Title: Escherichia coli NADH-quinone oxidoreductase subunit J (nuoJ)

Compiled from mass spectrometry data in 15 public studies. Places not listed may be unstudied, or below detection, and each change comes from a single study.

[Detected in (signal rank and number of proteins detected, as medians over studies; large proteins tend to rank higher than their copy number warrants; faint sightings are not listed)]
  cultured cells: no. 780 of 2000 (12 studies, middle half 520 to 1100)

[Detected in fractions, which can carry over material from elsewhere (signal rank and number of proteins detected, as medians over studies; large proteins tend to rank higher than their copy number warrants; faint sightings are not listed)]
  cultured cells, membrane vesicles, gradient fraction 4: no. 580 of 2000 (1 study)

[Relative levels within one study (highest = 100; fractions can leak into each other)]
  fractions of cultured cells: membrane vesicles, gradient fraction 4 100, membrane vesicles, gradient fraction 3 100, membrane vesicles, gradient fraction 5 74, membrane vesicles, gradient fraction 2 70, down to membrane vesicles 27

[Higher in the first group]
  Escherichia coli W3110 Δrha cells carrying a rhamnose-inducible expression vector, grown in LB; periplasmic hGH production (Hbp signal peptide) vs empty vector: quantified only in Hbp-hGH (n=3)
  Escherichia coli W3110 Δrha cells carrying a rhamnose-inducible expression vector, grown in LB; periplasmic hGH production (OmpA signal peptide) vs empty vector: quantified only in OmpA-hGH (n=3)

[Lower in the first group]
  Escherichia coli ATCC 25922 cells grown in LB to early stationary phase; corramycin (0.125x MIC) vs DMSO: 1.5-fold (n=4)

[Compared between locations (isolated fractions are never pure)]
  Escherichia coli K-12 MG1655 cells grown in LB to early stationary phase; Tris/SDS-soluble fraction vs Tris-soluble fraction: quantified only in SDS-soluble (n=3)